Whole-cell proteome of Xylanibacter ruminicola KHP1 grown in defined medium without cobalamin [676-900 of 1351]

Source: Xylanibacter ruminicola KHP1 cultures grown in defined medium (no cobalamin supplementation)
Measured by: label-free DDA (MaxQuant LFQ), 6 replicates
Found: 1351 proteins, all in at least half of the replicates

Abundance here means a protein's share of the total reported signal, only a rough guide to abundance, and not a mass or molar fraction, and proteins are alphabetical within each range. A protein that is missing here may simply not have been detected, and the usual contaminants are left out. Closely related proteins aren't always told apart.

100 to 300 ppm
QVJ79587.1, 2-C-methyl-D-erythritol 2,4-cyclodiphosphate synthase
QVJ79593.1, SusE domain-containing protein
QVJ79621.1, DUF4842 domain-containing protein
QVJ79627.1, DEAD/DEAH box helicase
QVJ79655.1, site-specific DNA-methyltransferase
QVJ79675.1, nucleoside kinase
QVJ79709.1, DUF4254 domain-containing protein
QVJ79716.1, GH3 auxin-responsive promoter family protein
QVJ79723.1, guanylate kinase
QVJ79736.1, hypothetical protein J4031_08380
QVJ79742.1, non-canonical purine NTP diphosphatase
QVJ79782.1, DNA polymerase I
QVJ79791.1, type IIA DNA topoisomerase subunit B
QVJ79792.1, N-acetyltransferase
QVJ79802.1, insulinase family protein
QVJ79804.1, TonB-dependent receptor
QVJ79854.1, bifunctional diaminohydroxyphosphoribosylaminopyrimidine deaminase/5-amino-6-(5-phosphoribosylamino)uracil reductase RibD
QVJ79859.1, SRPBCC family protein
QVJ79863.1, AhpC/TSA family protein
QVJ79875.1, cysteine desulfurase
QVJ79876.1, Fe-S cluster assembly protein SufD
QVJ79877.1, Fe-S cluster assembly ATPase SufC
QVJ79878.1, NCS2 family permease
QVJ79906.1, cell division protein FtsQ
QVJ79913.1, transpeptidase family protein
QVJ79915.1, 16S rRNA (cytosine(1402)-N(4))-methyltransferase RsmH
QVJ79916.1, division/cell wall cluster transcriptional repressor MraZ
QVJ79918.1, GNAT family N-acetyltransferase
QVJ79920.1, response regulator transcription factor
QVJ79927.1, beta-glucuronidase
QVJ79937.1, gluconate 5-dehydrogenase
QVJ79946.1, 30S ribosome-binding factor RbfA
QVJ79948.1, type II 3-dehydroquinate dehydratase
QVJ79985.1, sugar kinase
QVJ80000.1, PASTA domain-containing protein
QVJ80003.1, acyltransferase
QVJ80008.1, RagB/SusD family nutrient uptake outer membrane protein
QVJ80009.1, hypothetical protein J4031_09870
QVJ80016.1, amino acid lyase
QVJ80018.1, alpha/beta hydrolase fold domain-containing protein
QVJ80046.1, GH92 family glycosyl hydrolase
QVJ80049.1, SUMF1/EgtB/PvdO family nonheme iron enzyme
QVJ80051.1, gliding motility protein GldM
QVJ80053.1, porin family protein
QVJ80058.1, 3-deoxy-D-manno-octulosonic acid transferase
QVJ80064.1, ribosome-associated translation inhibitor RaiA
QVJ80088.1, hypothetical protein J4031_10345
QVJ80116.1, translation initiation factor IF-1
QVJ80147.1, sensor histidine kinase
QVJ80148.1, ABC transporter permease
QVJ80149.1, ABC transporter ATP-binding protein
QVJ80152.1, transcriptional regulator
QVJ80163.1, aminomethyl-transferring glycine dehydrogenase subunit GcvPA
QVJ80164.1, aminomethyl-transferring glycine dehydrogenase subunit GcvPB
QVJ80165.1, NAD(P)/FAD-dependent oxidoreductase
QVJ80210.1, LL-diaminopimelate aminotransferase
QVJ80211.1, amidophosphoribosyltransferase
QVJ80224.1, DNA recombination protein RmuC
QVJ80227.1, DUF853 family protein
QVJ80233.1, NAD kinase
QVJ80240.1, ABC transporter ATP-binding protein
QVJ80269.1, 3-phosphoshikimate 1-carboxyvinyltransferase
QVJ80274.1, DNA polymerase III subunit alpha
QVJ80298.1, 16S rRNA (cytidine(1402)-2-O)-methyltransferase
QVJ80324.1, (d)CMP kinase
QVJ80346.1, DUF2807 domain-containing protein
QVJ80351.1, carboxypeptidase-like regulatory domain-containing protein
QVJ80352.1, LacI family DNA-binding transcriptional regulator
QVJ80353.1, hypothetical protein J4031_11775
QVJ80358.1, DUF4230 domain-containing protein
QVJ80359.1, DUF4230 domain-containing protein
QVJ80391.1, UDP-glucose/GDP-mannose dehydrogenase family protein
QVJ80392.1, SDR family oxidoreductase
QVJ80395.1, glycosyltransferase family 2 protein
QVJ80431.1, NADH-quinone oxidoreductase subunit NuoH
QVJ80437.1, NADH-quinone oxidoreductase subunit N
QVJ80449.1, methylenetetrahydrofolate reductase
QVJ80452.1, FprA family A-type flavoprotein
QVJ80459.1, ROK family protein
QVJ80463.1, 2-succinyl-5-enolpyruvyl-6-hydroxy-3-cyclohexene-1-carboxylic-acid synthase
QVJ80464.1, 1,4-dihydroxy-2-naphthoyl-CoA synthase
QVJ80465.1, o-succinylbenzoate synthase
QVJ80474.1, hypothetical protein J4031_12400
QVJ80480.1, bifunctional metallophosphatase/5-nucleotidase
QVJ80481.1, TMEM43 family protein
QVJ80485.1, glycosyltransferase family 4 protein
QVJ80490.1, 16S rRNA (guanine(527)-N(7))-methyltransferase RsmG
QVJ80496.1, excinuclease ABC subunit UvrA
QVJ80500.1, biotin/lipoyl-binding protein
QVJ80501.1, OadG family protein
QVJ80504.1, methylmalonyl-CoA mutase
QVJ80508.1, glycoside hydrolase family 97 protein
QVJ80510.1, DNA repair protein RadA
QVJ80515.1, helix-turn-helix domain-containing protein
QVJ80516.1, KpsF/GutQ family sugar-phosphate isomerase
QVJ80517.1, 3-deoxy-8-phosphooctulonate synthase
QVJ80523.1, D-xylose transporter XylE
QVJ80544.1, DUF4957 domain-containing protein
QVJ80545.1, TonB-dependent receptor
QVJ80569.1, sigma-54-dependent Fis family transcriptional regulator
QVJ80591.1, glycosyltransferase family 4 protein
QVJ80611.1, 23S rRNA (uracil(1939)-C(5))-methyltransferase RlmD
QVJ80647.1, aldo/keto reductase
QVJ80651.1, L-rhamnose isomerase
QVJ80660.1, indole-3-glycerol phosphate synthase TrpC
QVJ80666.1, LysM peptidoglycan-binding domain-containing protein
QVJ80668.1, peptide MFS transporter
QVJ80683.1, glycosyltransferase
QVJ80705.1, ribonuclease Z
QVJ80707.1, L,D-transpeptidase family protein
QVJ80716.1, DUF4842 domain-containing protein
QVJ80717.1, hypothetical protein J4031_13730
QVJ80730.1, glycosyltransferase family 2 protein
QVJ80738.1, GDP-L-fucose synthase
QVJ80751.1, type I asparaginase
QVJ80753.1, RluA family pseudouridine synthase
QVJ80760.1, outer membrane protein assembly factor BamD
QVJ80763.1, hypothetical protein J4031_13970
QVJ80782.1, hypothetical protein J4031_14075
QVJ80801.1, 3-deoxy-manno-octulosonate cytidylyltransferase
QVJ80829.1, hypothetical protein J4031_00050
QVJ80834.1, DNA topoisomerase 3
QVJ80846.1, ABC transporter permease
QVJ80876.1, ATP-binding protein
QVJ80888.1, helix-turn-helix domain-containing protein
QVJ80919.1, septum formation protein Maf
QVJ80970.1, YccF domain-containing protein
QVJ81003.1, HD domain-containing protein
QVJ81047.1, ABC transporter substrate-binding protein
QVJ81050.1, precorrin-4 C(11)-methyltransferase
QVJ81101.1, hypothetical protein J4031_01490
QVJ81123.1, hypothetical protein J4031_01610
QVJ81137.1, 3-5 exonuclease
QVJ81158.1, HlyC/CorC family transporter
QVJ81165.1, glycoside hydrolase family 43 protein
QVJ81250.1, ATP-dependent Clp protease ATP-binding subunit
QVJ81251.1, NAD(+) synthase
QVJ81266.1, MBL fold metallo-hydrolase
QVJ81302.1, VWA domain-containing protein
QVJ81305.1, DUF58 domain-containing protein
QVJ81309.1, 30S ribosomal protein S12 methylthiotransferase RimO
QVJ81315.1, tRNA (adenosine(37)-N6)-threonylcarbamoyltransferase complex transferase subunit TsaD
QVJ81332.1, 2-isopropylmalate synthase
QVJ81337.1, PhoH family protein
QVJ81340.1, shikimate dehydrogenase
QVJ81354.1, HAMP domain-containing histidine kinase
QVJ81355.1, peptide chain release factor 1
QVJ81371.1, Dabb family protein
QVJ81379.1, Rne/Rng family ribonuclease
QVJ81385.1, alpha-amylase
QVJ81387.1, thiamine phosphate synthase
QVJ81410.1, hypothetical protein J4031_03200
QVJ81435.1, hypothetical protein J4031_03355
QVJ81443.1, HAMP domain-containing histidine kinase
QVJ81451.1, AAA family ATPase
QVJ81453.1, zinc ribbon domain-containing protein
QVJ81465.1, peptide deformylase
QVJ81473.1, DUF4348 domain-containing protein
QVJ81490.1, tRNA (guanosine(37)-N1)-methyltransferase TrmD
QVJ81505.1, chorismate synthase
QVJ81566.1, bifunctional phosphoribosyl-AMP cyclohydrolase/phosphoribosyl-ATP diphosphatase HisIE
QVJ81587.1, DUF1232 domain-containing protein
QVJ81594.1, molecular chaperone DnaJ
QVJ81595.1, bifunctional folylpolyglutamate synthase/dihydrofolate synthase
QVJ81602.1, L-ribulose-5-phosphate 4-epimerase
QVJ81634.1, histidinol-phosphate transaminase
QVJ81660.1, hypothetical protein J4031_04585
QVJ81685.1, type II pantothenate kinase
QVJ81695.1, bifunctional oligoribonuclease/PAP phosphatase NrnA
QVJ81702.1, Smr/MutS family protein
QVJ81704.1, hypothetical protein J4031_04830
QVJ81705.1, hypothetical protein J4031_04840
QVJ81709.1, Gfo/Idh/MocA family oxidoreductase
QVJ81750.1, phosphotransferase
QVJ81754.1, dTDP-4-dehydrorhamnose reductase
QVJ81761.1, hypothetical protein J4031_05140
QVJ81765.1, cell division protein ZapA
QVJ81793.1, Bax inhibitor-1/YccA family protein
QVJ81808.1, Mrp/NBP35 family ATP-binding protein
QVJ81812.1, DUF1573 domain-containing protein
QVJ81852.1, 5-methylthioadenosine/S-adenosylhomocysteine nucleosidase
QVJ81853.1, S-ribosylhomocysteine lyase
QVJ81861.1
QVJ81873.1, sugar transferase
QVJ81878.1, glycosyltransferase family 4 protein
QVJ81883.1, glycosyltransferase family 2 protein
QVJ81884.1, glycoside hydrolase family 99-like domain-containing protein
QVJ81898.1, S9 family peptidase
QVJ81909.1, hypothetical protein J4031_05960
QVJ81921.1, ABC transporter ATP-binding protein
QVJ81926.1, hypothetical protein J4031_06055
QVJ81929.1, ribosome silencing factor
QVJ81956.1, DNA mismatch repair endonuclease MutL
QVJ81965.1, ABC transporter permease
QVJ81966.1, ATP-binding cassette domain-containing protein
QVJ81976.1, transglycosylase SLT domain-containing protein
QVJ81980.1, MerR family transcriptional regulator
QVJ81997.1, DUF4290 domain-containing protein
QVJ82005.1, M20 family metallo-hydrolase
QVJ82007.1, dUTP diphosphatase
QVJ82009.1, ABC transporter ATP-binding protein
QVJ82013.1, LicD family protein
QVJ82016.1, histidinol-phosphate aminotransferase family protein
QVJ82031.1, FKBP-type peptidyl-prolyl cis-trans isomerase
QVJ82036.1
QVJ82040.1, DUF4831 family protein
QVJ82041.1, M28 family peptidase
QVJ82042.1, fused gamma-glutamyl-gamma-aminobutyrate hydrolase/peptidase
QVJ82047.1, NAD-dependent protein deacylase
QVJ82060.1, deoxynucleoside kinase
QVJ82065.1, zinc-binding alcohol dehydrogenase family protein
QVJ82133.1, glycoside hydrolase family 97 protein
QVJ82170.1, phenylacetate--CoA ligase
QVJ82176.1, class I SAM-dependent rRNA methyltransferase
QVJ82219.1, FAD-dependent oxidoreductase
QVJ82220.1, SPFH domain-containing protein
QVJ82254.1, histidine-type phosphatase
QVJ82255.1, glycoside hydrolase family 127 protein
QVJ82261.1, DUF3108 domain-containing protein
QVJ82262.1, histidine-type phosphatase
QVJ82268.1, Holliday junction branch migration DNA helicase RuvB
QVJ82276.1, rhomboid family intramembrane serine protease
QVJ82297.1, glycoside hydrolase 43 family protein
QVJ82309.1, RagB/SusD family nutrient uptake outer membrane protein
QVJ82323.1, sugar transferase